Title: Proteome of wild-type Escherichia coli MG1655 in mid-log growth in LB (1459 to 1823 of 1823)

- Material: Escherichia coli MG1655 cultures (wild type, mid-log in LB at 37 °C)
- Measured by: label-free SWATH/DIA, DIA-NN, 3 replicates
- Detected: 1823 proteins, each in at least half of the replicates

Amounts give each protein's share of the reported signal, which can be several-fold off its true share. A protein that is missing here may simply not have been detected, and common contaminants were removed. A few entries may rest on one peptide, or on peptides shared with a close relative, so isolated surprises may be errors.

Uncharacterized protein YkgE (ykgE): 19 ppm; Galactofuranose-binding protein YtfQ (ytfQ): 19 ppm; Chaperone protein FimC (fimC): 19 ppm; 1,6-anhydro-N-acetylmuramyl-L-alanine amidase AmpD (ampD): 19 ppm; G/U mismatch-specific DNA glycosylase (mug): 19 ppm; Hydrogenase maturation factor HypB (hypB): 19 ppm; Imidazole glycerol phosphate synthase subunit HisH (hisH): 19 ppm; Translocation and assembly module subunit TamB (tamB): 19 ppm; Replication-associated recombination protein A (rarA): 19 ppm; Phosphoenolpyruvate synthase regulatory protein (ppsR): 19 ppm; Fe(3+) dicitrate transport ATP-binding protein FecE (fecE): 18 ppm; D-2-hydroxyglutarate dehydrogenase (ydiJ): 18 ppm; Lipopolysaccharide heptosyltransferase 1 (waaC): 18 ppm; Acyl-CoA thioester hydrolase YbgC (ybgC): 18 ppm; Uncharacterized lipoprotein YgdI (ygdI): 18 ppm; Murein tetrapeptide carboxypeptidase (ldcA): 18 ppm; Voltage-gated potassium channel Kch (kch): 18 ppm; Uncharacterized protein YidR (yidR): 18 ppm; Protein AsmA (asmA): 18 ppm; Protein YecM (yecM): 18 ppm; Protein TonB (tonB): 18 ppm; Intermembrane phospholipid transport system permease protein MlaE (mlaE): 18 ppm; 2-amino-4-hydroxy-6-hydroxymethyldihydropteridine pyrophosphokinase (folK): 18 ppm; Phosphate regulon transcriptional regulatory protein PhoB (phoB): 18 ppm; Anhydro-N-acetylmuramic acid kinase (anmK): 18 ppm; Multifunctional CCA protein (cca): 18 ppm; Sulfate/thiosulfate import ATP-binding protein CysA (cysA): 17 ppm; Transcriptional regulator MraZ (mraZ): 17 ppm; Ditrans,polycis-undecaprenyl-diphosphate synthase ((2E,6E)-farnesyl-diphosphate specific) (ispU): 17 ppm; Sulfur carrier protein TusA (tusA): 17 ppm.
Protein-L-isoaspartate O-methyltransferase (pcm): 17 ppm; D-allose-binding periplasmic protein (alsB): 17 ppm; D-alanyl-D-alanine-carboxypeptidase/endopeptidase AmpH (ampH): 17 ppm; 5-amino-6-(5-phospho-D-ribitylamino)uracil phosphatase YigB (yigB): 17 ppm; DNA adenine methylase (dam): 17 ppm; UPF0114 protein YqhA (yqhA): 17 ppm; Uncharacterized chaperone protein YegD (yegD): 17 ppm; Uncharacterized protein YeaC (yeaC): 17 ppm; N-acetylmuramoyl-L-alanine amidase AmiC (amiC): 17 ppm; tRNA-binding protein YgjH (ygjH): 17 ppm; Enterobactin synthase component B (entB): 17 ppm; Uncharacterized protein YjdJ (yjdJ): 17 ppm; Uncharacterized lipoprotein YeaY (yeaY): 16 ppm; Tol-Pal system protein TolA (tolA): 16 ppm; Glycine cleavage system transcriptional activator (gcvA): 16 ppm; Formamidopyrimidine-DNA glycosylase (mutM): 16 ppm; Formate channel FocA (focA): 16 ppm; Quinone oxidoreductase 1 (qorA): 16 ppm; Shikimate kinase 2 (aroL): 16 ppm; Bis(5'-nucleosyl)-tetraphosphatase [symmetrical] (apaH): 16 ppm; Glycerol dehydrogenase (gldA): 16 ppm; L-threonine dehydratase biosynthetic IlvA (ilvA): 16 ppm; Acyl-coenzyme A dehydrogenase (fadE): 16 ppm; Aldehyde reductase Ahr (ahr): 16 ppm; Lipopolysaccharide assembly protein A (lapA): 16 ppm; Sec-independent protein translocase protein TatC (tatC): 16 ppm; Pimeloyl-[acyl-carrier protein] methyl ester esterase (bioH): 16 ppm; Putative selenoprotein YdfZ (ydfZ): 16 ppm; Lipoprotein NlpE (nlpE): 16 ppm; Uncharacterized protein YbaM (ybaM): 16 ppm.
Lipopolysaccharide assembly protein B (lapB): 16 ppm; UvrABC system protein B (uvrB): 16 ppm; Protein QmcA (qmcA): 16 ppm; RNA pyrophosphohydrolase (rppH): 16 ppm; RNA-binding protein Hfq (hfq): 16 ppm; Aminodeoxychorismate synthase component 1 (pabB): 15 ppm; Beta-barrel assembly-enhancing protease (bepA): 15 ppm; 2-octaprenyl-6-methoxyphenol hydroxylase (ubiH): 15 ppm; Ribose-5-phosphate isomerase B (rpiB): 15 ppm; Thiosulfate sulfurtransferase YnjE (ynjE): 15 ppm; Ribosomal large subunit pseudouridine synthase E (rluE): 15 ppm; Uncharacterized lipoprotein YgeR (ygeR): 15 ppm; Polyamine export protein (paeA): 15 ppm; PF03932 family protein CutC (cutC): 15 ppm; (S)-ureidoglycine aminohydrolase (allE): 15 ppm; Sulfate adenylyltransferase subunit 2 (cysD): 15 ppm; Bifunctional ligase/repressor BirA (birA): 15 ppm; D-methionine transport system permease protein MetI (metI): 15 ppm; Thioesterase 1/protease 1/lysophospholipase L1 (tesA): 15 ppm; Protein YceI (yceI): 15 ppm; Apolipoprotein N-acyltransferase (lnt): 15 ppm; Thiosulfate sulfurtransferase GlpE (glpE): 15 ppm; Lactaldehyde reductase (fucO): 14 ppm; Inner membrane protein YejM (yejM): 14 ppm; HTH-type transcriptional regulator GgaR (ggaR): 14 ppm; Exodeoxyribonuclease 7 large subunit (xseA): 14 ppm; Lipoprotein NlpI (nlpI): 14 ppm; Putative glutamine amidotransferase YafJ (yafJ): 14 ppm; D-serine/D-alanine/glycine transporter (cycA): 14 ppm; Mannosyl-D-glycerate transport/metabolism system repressor MngR (mngR): 14 ppm.
5-methyltetrahydropteroyltriglutamate--homocysteine methyltransferase (metE): 14 ppm; High-affinity choline transport protein (betT): 14 ppm; 1-(5-phosphoribosyl)-5-[(5-phosphoribosylamino)methylideneamino] imidazole-4-carboxamide isomerase (hisA): 14 ppm; Cell division activator CedA (cedA): 14 ppm; tRNA 5-methylaminomethyl-2-thiouridine biosynthesis bifunctional protein MnmC (mnmC): 14 ppm; Uncharacterized protein YbfE (ybfE): 14 ppm; Antitoxin DinJ (dinJ): 14 ppm; Inhibitor of vertebrate lysozyme (ivy): 14 ppm; Deoxyribose operon repressor (deoR): 14 ppm; Inner membrane protein YghB (yghB): 14 ppm; Disulfide-bond oxidoreductase YghU (yghU): 14 ppm; Protein MalY (malY): 14 ppm; Regulatory ATPase RavA (ravA): 14 ppm; DNA damage-inducible protein I (dinI): 13 ppm; Probable acyltransferase FabY (fabY): 13 ppm; Acetolactate synthase isozyme 1 small subunit (ilvN): 13 ppm; 1-deoxy-D-xylulose 5-phosphate reductoisomerase (dxr): 13 ppm; Nuclease SbcCD subunit C (sbcC): 13 ppm; Lipophilic envelope-spanning tunnel protein B (letB): 13 ppm; Trp operon repressor (trpR): 13 ppm; NADH-quinone oxidoreductase subunit N (nuoN): 13 ppm; Cardiolipin synthase A (clsA): 13 ppm; Peptidoglycan D,D-transpeptidase MrdA (mrdA): 13 ppm; Lipopolysaccharide 1,2-glucosyltransferase (waaJ): 13 ppm; Dipeptide transport ATP-binding protein DppD (dppD): 13 ppm; Uncharacterized protein YaeQ (yaeQ): 13 ppm; Fumarase D (fumD): 13 ppm; Uncharacterized protein YccJ (yccJ): 13 ppm; Flavodoxin/ferredoxin--NADP reductase (fpr): 13 ppm; Protein ApaG (apaG): 13 ppm.
Probable fructoselysine utilization operon transcriptional repressor (frlR): 13 ppm; DNA topoisomerase 3 (topB): 13 ppm; Acetylornithine/succinyldiaminopimelate aminotransferase (argD): 13 ppm; Tyrosine recombinase XerC (xerC): 13 ppm; Pyrimidine 5'-nucleotidase YjjG (yjjG): 13 ppm; Thermoresistant gluconokinase (gntK): 13 ppm; Nitrate/nitrite sensor protein NarX (narX): 13 ppm; Uncharacterized oxidoreductase YdgJ (ydgJ): 13 ppm; AsmA family protein YicH (yicH): 13 ppm; Protein TusB (tusB): 13 ppm; Isochorismate synthase MenF (menF): 13 ppm; Esterase YpfH (ypfH): 13 ppm; Uncharacterized HTH-type transcriptional regulator YdjF (ydjF): 12 ppm; 4'-phosphopantetheinyl transferase AcpT (acpT): 12 ppm; Long-chain-fatty-acid--CoA ligase (fadD): 12 ppm; Endolytic murein transglycosylase (mltG): 12 ppm; Isochorismate synthase EntC (entC): 12 ppm; Tetraacyldisaccharide 4'-kinase (lpxK): 12 ppm; Uncharacterized protein YegU (yegU): 12 ppm; Multidrug resistance protein MdtK (mdtK): 12 ppm; Flavin prenyltransferase UbiX (ubiX): 12 ppm; Molybdopterin-synthase adenylyltransferase (moeB): 12 ppm; Replication restart protein DnaT (dnaT): 12 ppm; Thiosulfate sulfurtransferase YgaP (ygaP): 12 ppm; tRNA 5-carboxymethoxyuridine methyltransferase (cmoM): 12 ppm; Uncharacterized protein YkgG (ykgG): 12 ppm; Colicin I receptor (cirA): 12 ppm; ABC transporter arginine-binding protein 1 (artJ): 12 ppm; Uncharacterized isomerase YddE (yddE): 12 ppm; 2-dehydropantoate 2-reductase (panE): 12 ppm.
Putative pre-16S rRNA nuclease (yqgF): 12 ppm; Uncharacterized HTH-type transcriptional regulator YeiE (yeiE): 12 ppm; Arsenate reductase (arsC): 12 ppm; Bacterial microcompartment shell protein EutL (eutL): 12 ppm; ABC transporter ATP-binding/permease protein YojI (yojI): 12 ppm; 2-succinyl-5-enolpyruvyl-6-hydroxy-3-cyclohexene-1-carboxylate synthase (menD): 11 ppm; Uncharacterized HTH-type transcriptional regulator YdcI (ydcI): 11 ppm; 3-ketoacyl-CoA thiolase FadI (fadI): 11 ppm; Uncharacterized protein YdiY (ydiY): 11 ppm; Transcriptional regulatory protein BasR (basR): 11 ppm; Cystathionine beta-lyase MetC (metC): 11 ppm; Putative esterase YheT (yheT): 11 ppm; Stationary phase-inducible protein CsiE (csiE): 11 ppm; Iron(3+)-hydroxamate import ATP-binding protein FhuC (fhuC): 11 ppm; tRNA (cytidine(34)-2'-O)-methyltransferase (trmL): 11 ppm; Corrinoid adenosyltransferase (btuR): 11 ppm; ATP-dependent dethiobiotin synthetase BioD 2 (bioD2): 11 ppm; Tat proofreading chaperone DmsD (dmsD): 11 ppm; UPF0283 membrane protein YcjF (ycjF): 11 ppm; Pyridoxine 4-dehydrogenase (pdxI): 11 ppm; 3-isopropylmalate dehydratase large subunit (leuC): 11 ppm; Cysteine desulfurase CsdA (csdA): 11 ppm; Phage shock protein B (pspB): 11 ppm; Uncharacterized protein YtfJ (ytfJ): 11 ppm; Sensor protein PhoQ (phoQ): 11 ppm; UPF0225 protein YchJ (ychJ): 11 ppm; Ion-translocating oxidoreductase complex subunit B (rsxB): 11 ppm; Putrescine export system ATP-binding protein SapF (sapF): 10 ppm; HTH-type transcriptional regulator TreR (treR): 10 ppm; Glutathione-binding protein GsiB (gsiB): 10 ppm.
Transcriptional repressor IclR (iclR): 10 ppm; Mechanosensing system component YbdG (ybdG): 10 ppm; Flagellar protein FliL (fliL): 10 ppm; D-aminoacyl-tRNA deacylase (dtd): 10 ppm; UPF0053 inner membrane protein YoaE (yoaE): 10 ppm; Antitoxin YefM (yefM): 10 ppm; Zinc import ATP-binding protein ZnuC (znuC): 9.9 ppm; TDP-N-acetylfucosamine:lipid II N-acetylfucosaminyltransferase (wecF): 9.8 ppm; UvrABC system protein C (uvrC): 9.8 ppm; Uncharacterized protein YidB (yidB): 9.8 ppm; 3-hydroxy-5-phosphonooxypentane-2,4-dione thiolase (lsrF): 9.8 ppm; Lipoprotein-releasing system transmembrane protein LolE (lolE): 9.7 ppm; 5-oxoprolinase subunit B (pxpB): 9.7 ppm; Ribosome rescue factor SmrB (smrB): 9.7 ppm; Protein YebF (yebF): 9.7 ppm; DNA helicase IV (helD): 9.7 ppm; Bifunctional glutamine synthetase adenylyltransferase/adenylyl-removing enzyme (glnE): 9.6 ppm; ATP-dependent DNA helicase RecG (recG): 9.6 ppm; Phosphatidylglycerophosphatase C (pgpC): 9.6 ppm; Glutathione import ATP-binding protein GsiA (gsiA): 9.5 ppm; Prophage integrase IntA (intA): 9.5 ppm; DNA polymerase III subunit psi (holD): 9.4 ppm; Formate dehydrogenase, cytochrome b556(fdo) subunit (fdoI): 9.3 ppm; Endonuclease 8 (nei): 9.2 ppm; Zinc uptake regulation protein (zur): 9.2 ppm; Replication restart protein PriA (priA): 9.2 ppm; Cystathionine gamma-synthase (metB): 9.1 ppm; Inner membrane protein YebE (yebE): 9 ppm; UPF0313 protein YgiQ (ygiQ): 9 ppm; Membrane-bound lytic murein transglycosylase B (mltB): 9 ppm.
Murein hydrolase activator EnvC (envC): 9 ppm; UPF0381 protein YiiS (yiiS): 9 ppm; Sugar fermentation stimulation protein A (sfsA): 9 ppm; FAD assembly factor SdhE (sdhE): 9 ppm; Fosmidomycin resistance protein (fsr): 8.9 ppm; Flap endonuclease Xni (ygdG): 8.9 ppm; 4-hydroxythreonine-4-phosphate dehydrogenase (pdxA): 8.9 ppm; Negative regulator of flagellin synthesis (flgM): 8.9 ppm; 5-keto-4-deoxy-D-glucarate aldolase (garL): 8.8 ppm; UPF0178 protein YaiI (yaiI): 8.8 ppm; Sensor histidine kinase RcsC (rcsC): 8.7 ppm; Phospholipase A1 (pldA): 8.7 ppm; DNA mismatch repair protein MutL (mutL): 8.7 ppm; Putative inorganic phosphate export protein YjbB (yjbB): 8.6 ppm; Histidine biosynthesis bifunctional protein HisIE (hisI): 8.5 ppm; Signal transduction histidine-protein kinase BarA (barA): 8.4 ppm; Uncharacterized protein YobH (yobH): 8.4 ppm; Holo-[acyl-carrier-protein] synthase (acpS): 8.4 ppm; Orotate phosphoribosyltransferase (pyrE): 8.3 ppm; Protein HtrL (htrL): 8.3 ppm; Trehalose-6-phosphate synthase (otsA): 8.3 ppm; DNA-cytosine methyltransferase (dcm): 8.2 ppm; DNA polymerase III subunit chi (holC): 8.2 ppm; HTH-type transcriptional regulator EbgR (ebgR): 8.2 ppm; Endoribonuclease toxin MazF (mazF): 8.2 ppm; Dipeptide transport ATP-binding protein DppF (dppF): 8.2 ppm; tRNA-dihydrouridine synthase B (dusB): 8.2 ppm; Nuclease SbcCD subunit D (sbcD): 8.1 ppm; Stress response kinase A (srkA): 8.1 ppm; Disulfide bond formation protein B (dsbB): 8.1 ppm.
Uncharacterized oxidoreductase YghA (yghA): 8 ppm; C4-dicarboxylic acid transporter DauA (dauA): 8 ppm; Periplasmic chaperone Spy (spy): 7.9 ppm; Adenylate cyclase (cyaA): 7.9 ppm; Regulator of sigma D (rsd): 7.9 ppm; L-threonine dehydratase catabolic TdcB (tdcB): 7.8 ppm; Fatty acid oxidation complex subunit alpha (fadB): 7.7 ppm; Glycogen debranching enzyme (glgX): 7.7 ppm; Cyclic di-GMP binding protein BcsE (bcsE): 7.7 ppm; Fructoselysine 6-phosphate deglycase (frlB): 7.6 ppm; Putative uric acid sigma-54-dependent transcriptional regulator UacR (uacR): 7.6 ppm; D-xylonate dehydratase YagF (yagF): 7.6 ppm; ATP-dependent RNA helicase HrpB (hrpB): 7.5 ppm; Cell division protein FtsB (ftsB): 7.5 ppm; 1,4-dihydroxy-2-naphthoyl-CoA hydrolase (menI): 7.4 ppm; Biotin sulfoxide reductase (bisC): 7.4 ppm; Uncharacterized protein YqjK (yqjK): 7.4 ppm; RutC family protein YoaB (yoaB): 7.3 ppm; Uncharacterized protein YfeC (yfeC): 7.3 ppm; Ras-like GTPase YcjX (ycjX): 7.2 ppm; Glucarate dehydratase (gudD): 7.2 ppm; Phosphate acyltransferase (plsX): 7.2 ppm; 5'-deoxynucleotidase YfbR (yfbR): 7.2 ppm; Transcriptional regulator LsrR (lsrR): 7.2 ppm; Uncharacterized HTH-type transcriptional regulator YbaQ (ybaQ): 7.1 ppm; UPF0053 protein YegH (yegH): 7.1 ppm; Uncharacterized protein YjbD (yjbD): 7.1 ppm; Uncharacterized protein YdiH (ydiH): 7.1 ppm; Ribosome-associated ATPase (rbbA): 7.1 ppm; Inhibitor of g-type lysozyme (pliG): 7 ppm.
Probable L,D-transpeptidase YnhG (ynhG): 7 ppm; Phenylalanine-specific permease (pheP): 6.8 ppm; Ferric enterobactin-binding periplasmic protein FepB (fepB): 6.8 ppm; Uncharacterized protein YiiQ (yiiQ): 6.8 ppm; Uncharacterized protein YicN (yicN): 6.7 ppm; Regulator of RpoS (rssB): 6.6 ppm; Tyrosine recombinase XerD (xerD): 6.6 ppm; Galactoside O-acetyltransferase (lacA): 6.5 ppm; Probable zinc protease PqqL (pqqL): 6.5 ppm; Enterobactin synthase component F (entF): 6.5 ppm; Putative transport protein YdiK (ydiK): 6.5 ppm; Glutamyl-tRNA reductase (hemA): 6.5 ppm; Protein TusC (tusC): 6.4 ppm; Nicotinate-nucleotide--dimethylbenzimidazole phosphoribosyltransferase (cobT): 6.4 ppm; Succinate semialdehyde dehydrogenase [NAD(P)+] Sad (sad): 6.3 ppm; Heme chaperone HemW (hemW): 6.2 ppm; Macrolide export protein MacA (macA): 6.2 ppm; Sulfate-binding protein (sbp): 6.1 ppm; Transcriptional regulatory protein YpdB (ypdB): 6.1 ppm; Uncharacterized protein YhhA (yhhA): 6 ppm; Tryptophan biosynthesis protein TrpCF (trpC): 6 ppm; L-cystine transport system ATP-binding protein TcyN (tcyN): 5.8 ppm; Uncharacterized protein YpeB (ypeB): 5.8 ppm; Thiol:disulfide interchange protein DsbD (dsbD): 5.8 ppm; HTH-type transcriptional regulator GalS (galS): 5.7 ppm; Hydrogenase 2 maturation protease (hybD): 5.7 ppm; Probable iron export permease protein FetB (fetB): 5.7 ppm; Glutamate/aspartate import permease protein GltK (gltK): 5.7 ppm; Dihydromonapterin reductase (folM): 5.6 ppm; DnaA regulatory inactivator Hda (hda): 5.5 ppm.
Ribonuclease HI (rnhA): 5.4 ppm; Ethanolamine ammonia-lyase large subunit (eutB): 5.4 ppm; Protein AmpE (ampE): 5.4 ppm; Protein Syd (syd): 5.3 ppm; Transcriptional regulatory protein GlrR (glrR): 5.3 ppm; Flagellar regulator flk (flk): 5.2 ppm; Glutamyl-Q tRNA(Asp) synthetase (gluQ): 5.1 ppm; HTH-type transcriptional repressor BdcR (bdcR): 5 ppm; Periplasmic trehalase (treA): 5 ppm; Uncharacterized protein YdhJ (ydhJ): 4.9 ppm; 3-ketoacyl-CoA thiolase FadA (fadA): 4.7 ppm; Uncharacterized protein YjjI (yjjI): 4.7 ppm; Serine/threonine kinase YeaG (yeaG): 4.6 ppm; Uroporphyrinogen-III synthase (hemD): 4.5 ppm; Dihydroneopterin aldolase (folB): 4.5 ppm; HTH-type transcriptional regulator UlaR (ulaR): 4.4 ppm; Endonuclease V (nfi): 4.3 ppm; Quercetin 2,3-dioxygenase (yhhW): 4.3 ppm; Uncharacterized Nudix hydrolase NudL (nudL): 4.3 ppm; Iron-sulfur cluster assembly protein SufA (sufA): 4.3 ppm; Periplasmic protein CpxP (cpxP): 4.1 ppm; Penicillin-insensitive murein endopeptidase (mepA): 4.1 ppm; 5-oxoprolinase subunit A (pxpA): 4.1 ppm; Bifunctional uridylyltransferase/uridylyl-removing enzyme (glnD): 4.1 ppm; Putative NAD(P)-binding protein YraR (yraR): 4 ppm; Transcriptional activator protein NhaR (nhaR): 4 ppm; Anhydromuropeptide permease (ampG): 3.9 ppm; Transcriptional repressor RcnR (rcnR): 3.8 ppm; N-acetylgalactosamine-specific phosphotransferase enzyme IIB component 2 (agaV): 3.8 ppm; Hydroxymethylpyrimidine/phosphomethylpyrimidine kinase (thiD): 3.6 ppm.
Bacterial microcompartment shell protein EutM (eutM): 3.5 ppm; Uncharacterized protein YeaO (yeaO): 3.5 ppm; Succinylornithine transaminase (astC): 3.5 ppm; UPF0257 lipoprotein YnfC (ynfC): 3.5 ppm; DNA-binding transcriptional repressor YiaJ (yiaJ): 3.5 ppm; Probable diguanylate cyclase DgcJ (dgcJ): 3.4 ppm; Nickel-responsive regulator (nikR): 3.4 ppm; Homoserine O-succinyltransferase (metAS): 3.3 ppm; tRNA1(Val) (adenine(37)-N6)-methyltransferase (yfiC): 3.3 ppm; Ferrienterobactin receptor (fepA): 3.1 ppm; Probable glycerol-3-phosphate acyltransferase (plsY): 3.1 ppm; RecBCD enzyme subunit RecC (recC): 3 ppm; Leu/Ile/Val-binding protein (livJ): 3 ppm; Regulatory protein AtoC (atoC): 2.8 ppm; Uncharacterized protein YjiX (yjiX): 2.8 ppm; Uncharacterized protein YmjA (ymjA): 2.8 ppm; UPF0266 membrane protein YobD (yobD): 2.8 ppm; Protein nucleotidyltransferase SelO (selO): 2.7 ppm; 2,4-dienoyl-CoA reductase [(2E)-enoyl-CoA-producing] (fadH): 2.7 ppm; Intermembrane phospholipid transporter YhdP (yhdP): 2.6 ppm; Hydroxyethylthiazole kinase (thiM): 2.6 ppm; Cytochrome c-type biogenesis protein CcmH (ccmH): 2.6 ppm; ATP-dependent RNA helicase DbpA (dbpA): 2.5 ppm; ATP-dependent Clp protease adapter protein ClpS (clpS): 2.3 ppm; Sensor protein KdpD (kdpD): 2.3 ppm; Multiple stress resistance protein BhsA (bhsA): 2.3 ppm; HTH-type transcriptional regulator DmlR (dmlR): 2.2 ppm; Adenine permease AdeP (adeP): 1.9 ppm; Arsenical resistance operon repressor (arsR): 1.9 ppm; Protein/nucleic acid deglycase 2 (yhbO): 1.9 ppm.
Sulfurtransferase TusD (tusD): 1.8 ppm; Probable cyclic di-GMP phosphodiesterase PdeA (pdeA): 1.7 ppm; Flagellin (fliC): 1.7 ppm; D-tagatose-1,6-bisphosphate aldolase subunit KbaZ (kbaZ): 1.5 ppm; Leucine-specific-binding protein (livK/livJ): 0.58 ppm.